Probable kynurenine--oxoglutarate transaminase BNA3 (BNA3) in Saccharomyces cerevisiae

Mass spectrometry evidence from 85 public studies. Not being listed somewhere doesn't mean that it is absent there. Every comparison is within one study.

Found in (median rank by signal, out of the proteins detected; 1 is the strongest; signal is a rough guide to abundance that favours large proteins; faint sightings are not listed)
* cultured cells; #930 of 3000 (80 studies, middle half 580 to 1200)
* colonies; #1600 of 2500 (1 study)

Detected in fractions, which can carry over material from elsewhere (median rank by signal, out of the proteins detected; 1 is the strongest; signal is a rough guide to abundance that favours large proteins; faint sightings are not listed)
* cultured cells, mitochondria; #370 of 2100 (4 studies, 250 to 570)
* cultured cells, 3,000 g pellet; #880 of 3900 (1 study)
* cultured cells, 1,000 g pellet; #980 of 3900 (1 study)

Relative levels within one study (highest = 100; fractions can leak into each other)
* fractions of cultured cells: whole 100, carbonate-washed membranes 65, ER membranes, Rtn1 immunoisolation 53, crude membranes 39
* fractions of cultured cells: 3,000 g pellet 100, 1,000 g pellet 83, 6,000 g pellet 27, cytosol 21, down to 12,000 g pellet 1

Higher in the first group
* tunicamycin (4 h) vs untreated [wild-type Saccharomyces cerevisiae cells grown in SCD medium]: 2.1× (n=4)
* tunicamycin (4 h) vs untreated, in rpn4 deletion cells [wild-type Saccharomyces cerevisiae cells grown in SCD medium]: 1.7× (n=4)
* nitrogen limitation (C/N 30) vs carbon limitation [Saccharomyces cerevisiae chemostat cultures at dilution rate 0.2 per hour]: 1.8× (n=2)
* nitrogen limitation (C/N 50) vs carbon limitation [Saccharomyces cerevisiae chemostat cultures at dilution rate 0.2 per hour]: 2.3× (n=2)
* nitrogen limitation (C/N 115) vs carbon limitation [Saccharomyces cerevisiae chemostat cultures at dilution rate 0.2 per hour]: 2.7× (n=2)
* 12 °C vs 30 °C [Saccharomyces cerevisiae bioethanol strain Ethanol Red grown in anaerobic glucose-limited chemostats]: 3.6× (n=3)
* Zeocin vs untreated, in wild-type cells [chromatin fraction of alpha-factor G1-arrested Saccharomyces cerevisiae cells]: 1.3× (n=3)
* 42 °C for 60 min vs 25 °C, Hsf1-depleted Msn2/4-deleted cells [Saccharomyces cerevisiae cells]: 10× (n=3)
* 37 °C for 60 min vs 25 °C, Hsf1-depleted Msn2/4-deleted cells [Saccharomyces cerevisiae cells]: 11× (n=3)
* Hsf1 depletion with Msn2/Msn4 deletion vs wild type, at 37 °C for 60 min [Saccharomyces cerevisiae cells]: 9.7× (n=3)
* 2 ug/ml tunicamycin (3 h) vs untreated [whole-cell homogenate of Saccharomyces cerevisiae (strain SSY122) cells grown in SCD medium]: 2.1× (n=3)

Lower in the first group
* oleate vs glucose as carbon source [whole cells of Saccharomyces cerevisiae strain BY4741]: 3.9× (n=4)

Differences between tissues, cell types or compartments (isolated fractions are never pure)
* Elo3-isolated ER membranes vs whole cell lysate [Saccharomyces cerevisiae cells expressing Elo3 bait grown in SCD complete medium]: 2.6× lower (n=3)
* Rtn1-isolated ER membranes vs whole cell lysate [Saccharomyces cerevisiae cells expressing Rtn1 bait grown in SCD complete medium]: 2.2× lower (n=3)